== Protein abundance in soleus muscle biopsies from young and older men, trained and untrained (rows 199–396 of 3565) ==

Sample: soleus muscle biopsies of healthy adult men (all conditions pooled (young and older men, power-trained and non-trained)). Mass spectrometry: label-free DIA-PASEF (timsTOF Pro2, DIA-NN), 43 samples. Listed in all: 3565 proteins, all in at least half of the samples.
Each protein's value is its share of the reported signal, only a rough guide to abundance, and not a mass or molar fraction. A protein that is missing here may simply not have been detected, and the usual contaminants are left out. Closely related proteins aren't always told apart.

• ACYP2, Acylphosphatase-2 [P14621] — 0.092%
• ACAA2, 3-ketoacyl-CoA thiolase, mitochondrial [P42765] — 0.092%
• SDHA, Succinate dehydrogenase [ubiquinone] flavoprotein subunit, mitochondrial [P31040] — 0.092%
• FKBP3, Peptidyl-prolyl cis-trans isomerase FKBP3 [Q00688] — 0.091%
• EEF2, Elongation factor 2 [P13639] — 0.091%
• BIN1, Myc box-dependent-interacting protein 1 [O00499] — 0.091%
• SNTB2, Beta-2-syntrophin [Q13425] — 0.089%
• ANXA2, Annexin A2 [P07355] — 0.089%
• SOD1, Superoxide dismutase [Cu-Zn] [P00441] — 0.089%
• ECHS1, Enoyl-CoA hydratase, mitochondrial [P30084] — 0.088%
• MYH1, Myosin-1 [P12882] — 0.088%
• PFKP, ATP-dependent 6-phosphofructokinase, platelet type [Q01813] — 0.088%
• DCN, Decorin [P07585] — 0.088%
• HSPA2, Heat shock-related 70 kDa protein 2 [P54652] — 0.088%
• PRDX1, Peroxiredoxin-1 [Q06830] — 0.087%
• ATP1B1, Sodium/potassium-transporting ATPase subunit beta-1 [P05026] — 0.087%
• COX7B, Cytochrome c oxidase subunit 7B, mitochondrial [P24311] — 0.086%, detected in 41 of 43
• GYS1, Glycogen [starch] synthase, muscle [P13807] — 0.086%
• ACADS, Short-chain specific acyl-CoA dehydrogenase, mitochondrial [P16219] — 0.086%
• SH3BGR, SH3 domain-binding glutamic acid-rich protein [P55822] — 0.085%
• COL6A2, Collagen alpha-2(VI) chain [P12110] — 0.084%
• SYNPO2, Synaptopodin-2 [Q9UMS6] — 0.082%
• GPD1L, Glycerol-3-phosphate dehydrogenase 1-like protein [Q8N335] — 0.082%
• HBD, Hemoglobin subunit delta [P02042] — 0.081%
• SMTNL1, Smoothelin-like protein 1 [A8MU46] — 0.081%
• PHB2, Prohibitin-2 [Q99623] — 0.08%
• CAVIN1, Caveolae-associated protein 1 [Q6NZI2] — 0.079%
• FAM162A, Protein FAM162A [Q96A26] — 0.078%
• AMPD1, AMP deaminase 1 [P23109] — 0.078%
• ALDH1A1, Aldehyde dehydrogenase 1A1 [P00352] — 0.077%
• SELENBP1, Methanethiol oxidase [Q13228] — 0.077%
• NDUFA10, NADH dehydrogenase [ubiquinone] 1 alpha subcomplex subunit 10, mitochondrial [O95299] — 0.077%
• GSTM2, Glutathione S-transferase Mu 2 [P28161] — 0.076%
• NDUFB3, NADH dehydrogenase [ubiquinone] 1 beta subcomplex subunit 3 [O43676] — 0.076%
• IGKC, Immunoglobulin kappa constant [P01834] — 0.075%
• HSDL2, Hydroxysteroid dehydrogenase-like protein 2 [Q6YN16] — 0.075%
• PRKAR2A, cAMP-dependent protein kinase type II-alpha regulatory subunit [P13861] — 0.075%
• AIFM1, Apoptosis-inducing factor 1, mitochondrial [O95831] — 0.075%
• NPEPPS, Puromycin-sensitive aminopeptidase [P55786] — 0.074%
• NDUFS7, NADH dehydrogenase [ubiquinone] iron-sulfur protein 7, mitochondrial [O75251] — 0.074%
• PHB1, Prohibitin 1 [P35232] — 0.073%
• UQCRB, Cytochrome b-c1 complex subunit 7 [P14927] — 0.073%
• ATP5MF, ATP synthase F(0) complex subunit f, mitochondrial [P56134] — 0.073%
• SERPINA1, Alpha-1-antitrypsin [P01009] — 0.073%
• HSPA5, Endoplasmic reticulum chaperone BiP [P11021] — 0.072%
• PPIA, Peptidyl-prolyl cis-trans isomerase A [P62937] — 0.072%
• UQCRQ, Cytochrome b-c1 complex subunit 8 [O14949] — 0.072%
• SYNM, Synemin [O15061] — 0.071%
• H1-0, Histone H1.0 [P07305] — 0.07%
• PDHX, Pyruvate dehydrogenase protein X component, mitochondrial [O00330] — 0.07%
• CAPZB, F-actin-capping protein subunit beta [P47756] — 0.069%
• P4HB, Protein disulfide-isomerase [P07237] — 0.069%
• PFN2, Profilin-2 [P35080] — 0.069%
• CAPZA2, F-actin-capping protein subunit alpha-2 [P47755] — 0.069%
• ANXA5, Annexin A5 [P08758] — 0.069%
• ATP5ME, ATP synthase F(0) complex subunit e, mitochondrial [P56385] — 0.069%
• APOB, Apolipoprotein B-100 [P04114] — 0.069%
• NDUFS4, NADH dehydrogenase [ubiquinone] iron-sulfur protein 4, mitochondrial [O43181] — 0.069%
• LUM, Lumican [P51884] — 0.068%
• MT-CO1, Cytochrome c oxidase subunit 1 [P00395] — 0.067%
• HNRNPA2B1, Heterogeneous nuclear ribonucleoproteins A2/B1 [P22626] — 0.066%
• HSP90AB1, Heat shock protein HSP 90-beta [P08238] — 0.066%
• NDRG2, Protein NDRG2 [Q9UN36] — 0.065%
• GDI2, Rab GDP dissociation inhibitor beta [P50395] — 0.065%
• NDUFA2, NADH dehydrogenase [ubiquinone] 1 alpha subcomplex subunit 2 [O43678] — 0.065%
• NDUFA4, Cytochrome c oxidase subunit NDUFA4 [O00483] — 0.065%
• IGHA1, Immunoglobulin heavy constant alpha 1 [P01876] — 0.064%
• NT5C3A, Cytosolic 5'-nucleotidase 3A [Q9H0P0] — 0.064%
• GPT, Alanine aminotransferase 1 [P24298] — 0.064%
• CHCHD3, MICOS complex subunit MIC19 [Q9NX63] — 0.064%
• MYBPC2, Myosin-binding protein C, fast-type [Q14324] — 0.064%
• CYC1, Cytochrome c1, heme protein, mitochondrial [P08574] — 0.063%
• RPL31, Large ribosomal subunit protein eL31 [P62899] — 0.062%
• ECI1, Enoyl-CoA delta isomerase 1, mitochondrial [P42126] — 0.062%
• ALDH9A1, 4-trimethylaminobutyraldehyde dehydrogenase [P49189] — 0.061%
• PRKACA, cAMP-dependent protein kinase catalytic subunit alpha [P17612] — 0.061%
• NACA, Nascent polypeptide-associated complex subunit alpha, muscle-specific form [E9PAV3] — 0.061%
• CTSD, Cathepsin D [P07339] — 0.06%
• RPUSD3, Mitochondrial mRNA pseudouridine synthase RPUSD3 [Q6P087] — 0.059%, detected in 38 of 43
• PLIN4, Perilipin-4 [Q96Q06] — 0.059%
• FHL1, Four and a half LIM domains protein 1 [Q13642] — 0.059%
• ALDH5A1, Succinate-semialdehyde dehydrogenase, mitochondrial [P51649] — 0.059%
• NDUFA13, NADH dehydrogenase [ubiquinone] 1 alpha subcomplex subunit 13 [Q9P0J0] — 0.059%
• IDI2, Isopentenyl-diphosphate delta-isomerase 2 [Q9BXS1] — 0.059%
• PPP2R1A, Serine/threonine-protein phosphatase 2A 65 kDa regulatory subunit A alpha isoform [P30153] — 0.058%
• TCAP, Telethonin [O15273] — 0.058%
• TRDN, Triadin [Q13061] — 0.057%
• PRKAR1A, cAMP-dependent protein kinase type I-alpha regulatory subunit [P10644] — 0.057%
• ADPRHL1, Inactive ADP-ribosyltransferase ARH2 [Q8NDY3] — 0.057%
• CYB5R3, NADH-cytochrome b5 reductase 3 [P00387] — 0.056%
• COL6A1, Collagen alpha-1(VI) chain [P12109] — 0.055%
• TMEM38A, Trimeric intracellular cation channel type A [Q9H6F2] — 0.054%
• CAP2, Adenylyl cyclase-associated protein 2 [P40123] — 0.054%
• IDH3A, Isocitrate dehydrogenase [NAD] subunit alpha, mitochondrial [P50213] — 0.053%
• VCL, Vinculin [P18206] — 0.053%
• COX5B, Cytochrome c oxidase subunit 5B, mitochondrial [P10606] — 0.053%
• GSTP1, Glutathione S-transferase P [P09211] — 0.052%
• ATP5F1D, ATP synthase F(1) complex subunit delta, mitochondrial [P30049] — 0.052%
• NDUFA6, NADH dehydrogenase [ubiquinone] 1 alpha subcomplex subunit 6 [P56556] — 0.052%
• NDUFA12, NADH dehydrogenase [ubiquinone] 1 alpha subcomplex subunit 12 [Q9UI09] — 0.052%
• ARL6IP5, PRA1 family protein 3 [O75915] — 0.052%
• NDUFA8, NADH dehydrogenase [ubiquinone] 1 alpha subcomplex subunit 8 [P51970] — 0.051%
• OLA1, Obg-like ATPase 1 [Q9NTK5] — 0.051%
• GSTM3, Glutathione S-transferase Mu 3 [P21266] — 0.051%
• ALDH6A1, Methylmalonate-semialdehyde/malonate-semialdehyde dehydrogenase [acylating], mitochondrial [Q02252] — 0.05%
• NDUFB11, NADH dehydrogenase [ubiquinone] 1 beta subcomplex subunit 11, mitochondrial [Q9NX14] — 0.05%
• AHNAK, Neuroblast differentiation-associated protein AHNAK [Q09666] — 0.05%
• NIPSNAP3B, Protein NipSnap homolog 3B [Q9BS92] — 0.05%
• CAB39, Calcium-binding protein 39 [Q9Y376] — 0.05%
• ECI2, Enoyl-CoA delta isomerase 2 [O75521] — 0.049%
• PACSIN3, Protein kinase C and casein kinase substrate in neurons protein 3 [Q9UKS6] — 0.049%
• FABP5, Fatty acid-binding protein 5 [Q01469] — 0.048%
• MYH6, Myosin-6 [P13533] — 0.048%
• ALDH2, Aldehyde dehydrogenase, mitochondrial [P05091] — 0.048%
• TMOD4, Tropomodulin-4 [Q9NZQ9] — 0.048%
• HIBCH, 3-hydroxyisobutyryl-CoA hydrolase, mitochondrial [Q6NVY1] — 0.047%
• SYNPO2L, Synaptopodin 2-like protein [Q9H987] — 0.047%
• QDPR, Dihydropteridine reductase [P09417] — 0.046%
• GAMT, Guanidinoacetate N-methyltransferase [Q14353] — 0.046%
• ALDH4A1, Delta-1-pyrroline-5-carboxylate dehydrogenase, mitochondrial [P30038] — 0.046%
• HSPB6, Heat shock protein beta-6 [O14558] — 0.046%
• RPS16, Small ribosomal subunit protein uS9 [P62249] — 0.046%
• KPNB1, Importin subunit beta-1 [Q14974] — 0.045%
• PSMA1, Proteasome subunit alpha type-1 [P25786] — 0.045%
• SUCLG1, Succinate--CoA ligase [ADP/GDP-forming] subunit alpha, mitochondrial [P53597] — 0.045%
• FGG, Fibrinogen gamma chain [P02679] — 0.045%
• UBA1, Ubiquitin-like modifier-activating enzyme 1 [P22314] — 0.045%
• BSG, Basigin [P35613] — 0.044%
• YBX3, Y-box-binding protein 3 [P16989] — 0.044%
• NDUFC2, NADH dehydrogenase [ubiquinone] 1 subunit C2 [O95298] — 0.044%
• HSP90AA1, Heat shock protein HSP 90-alpha [P07900] — 0.044%
• PDLIM1, PDZ and LIM domain protein 1 [O00151] — 0.044%
• GRHPR, Glyoxylate reductase/hydroxypyruvate reductase [Q9UBQ7] — 0.043%
• PDIA3, Protein disulfide-isomerase A3 [P30101] — 0.043%
• PRDX5, Peroxiredoxin-5, mitochondrial [P30044] — 0.043%
• MYL6, Myosin light polypeptide 6 [P60660] — 0.042%
• NDUFA11, NADH dehydrogenase [ubiquinone] 1 alpha subcomplex subunit 11 [Q86Y39] — 0.042%
• DGLUCY, D-glutamate cyclase, mitochondrial [Q7Z3D6] — 0.042%
• ADSL, Adenylosuccinate lyase [P30566] — 0.042%
• STIP1, Stress-induced-phosphoprotein 1 [P31948] — 0.042%
• SLC4A1, Band 3 anion transport protein [P02730] — 0.042%
• COQ5, 2-methoxy-6-polyprenyl-1,4-benzoquinol methylase, mitochondrial [Q5HYK3] — 0.042%
• SYPL2, Synaptophysin-like protein 2 [Q5VXT5] — 0.042%
• HP, Haptoglobin [P00738] — 0.042%
• AAMDC, Mth938 domain-containing protein [Q9H7C9] — 0.042%
• CACNA2D1, Voltage-dependent calcium channel subunit alpha-2/delta-1 [P54289] — 0.041%
• OGN, Mimecan [P20774] — 0.041%
• MACROD1, ADP-ribose glycohydrolase MACROD1 [Q9BQ69] — 0.041%
• HHATL, Protein-cysteine N-palmitoyltransferase HHAT-like protein [Q9HCP6] — 0.041%
• CCDC50, Coiled-coil domain-containing protein 50 [Q8IVM0] — 0.041%, detected in 36 of 43
• RNH1, Ribonuclease inhibitor [P13489] — 0.041%
• ETFDH, Electron transfer flavoprotein-ubiquinone oxidoreductase, mitochondrial [Q16134] — 0.041%
• HNRNPK, Heterogeneous nuclear ribonucleoprotein K [P61978] — 0.041%
• NDUFB6, NADH dehydrogenase [ubiquinone] 1 beta subcomplex subunit 6 [O95139] — 0.041%
• FABP4, Fatty acid-binding protein, adipocyte [P15090] — 0.041%
• PCYOX1, Prenylcysteine oxidase 1 [Q9UHG3] — 0.041%
• PDLIM7, PDZ and LIM domain protein 7 [Q9NR12] — 0.04%
• ROCK2, Rho-associated protein kinase 2 [O75116] — 0.04%
• CISD1, CDGSH iron-sulfur domain-containing protein 1 [Q9NZ45] — 0.04%
• DCXR, L-xylulose reductase [Q7Z4W1] — 0.039%
• XIRP1, Xin actin-binding repeat-containing protein 1 [Q702N8] — 0.039%
• PREP, Prolyl endopeptidase [P48147] — 0.039%
• EHD2, EH domain-containing protein 2 [Q9NZN4] — 0.039%
• YWHAZ, 14-3-3 protein zeta/delta [P63104] — 0.039%
• EPHX1, Epoxide hydrolase 1 [P07099] — 0.039%
• DMD, Dystrophin [P11532] — 0.039%
• AHCY, Adenosylhomocysteinase [P23526] — 0.039%
• SERPINC1, Antithrombin-III [P01008] — 0.039%
• GLO1, Lactoylglutathione lyase [Q04760] — 0.039%
• ATP1A2, Sodium/potassium-transporting ATPase subunit alpha-2 [P50993] — 0.038%
• COQ9, Ubiquinone biosynthesis protein COQ9, mitochondrial [O75208] — 0.038%
• CAT, Catalase [P04040] — 0.038%
• WDR1, WD repeat-containing protein 1 [O75083] — 0.038%
• PGM5, Phosphoglucomutase-like protein 5 [Q15124] — 0.038%
• RAN, GTP-binding nuclear protein Ran [P62826] — 0.038%
• S100A6, Protein S100-A6 [P06703] — 0.037%
• MYLK2, Myosin light chain kinase 2, skeletal/cardiac muscle [Q9H1R3] — 0.037%
• HPX, Hemopexin [P02790] — 0.037%
• FLNB, Filamin-B [O75369] — 0.037%
• STBD1, Starch-binding domain-containing protein 1 [O95210] — 0.036%
• SYNPO, Synaptopodin [Q8N3V7] — 0.036%
• RPS8, Small ribosomal subunit protein eS8 [P62241] — 0.036%
• CAV1, Caveolin-1 [Q03135] — 0.036%
• UBE2N, Ubiquitin-conjugating enzyme E2 N [P61088] — 0.036%, detected in 38 of 43
• VBP1, Prefoldin subunit 3 [P61758] — 0.036%
• NDUFA7, NADH dehydrogenase [ubiquinone] 1 alpha subcomplex subunit 7 [O95182] — 0.036%
• MGST2, Microsomal glutathione S-transferase 2 [Q99735] — 0.036%, detected in 39 of 43
• YWHAB, 14-3-3 protein beta/alpha [P31946] — 0.035%
• PSMA7, Proteasome subunit alpha type-7 [O14818] — 0.035%
• PCBP1, Poly(rC)-binding protein 1 [Q15365] — 0.035%
• FGA, Fibrinogen alpha chain [P02671] — 0.035%
• TXN, Thioredoxin [P10599] — 0.035%
• SUPV3L1, ATP-dependent RNA helicase SUPV3L1, mitochondrial [Q8IYB8] — 0.034%
• MYH7B, Myosin-7B [A7E2Y1] — 0.034%, detected in 39 of 43
• FGB, Fibrinogen beta chain [P02675] — 0.034%
• NDUFB5, NADH dehydrogenase [ubiquinone] 1 beta subcomplex subunit 5, mitochondrial [O43674] — 0.034%
• RPS3, Small ribosomal subunit protein uS3 [P23396] — 0.034%
• SAMM50, Sorting and assembly machinery component 50 homolog [Q9Y512] — 0.034%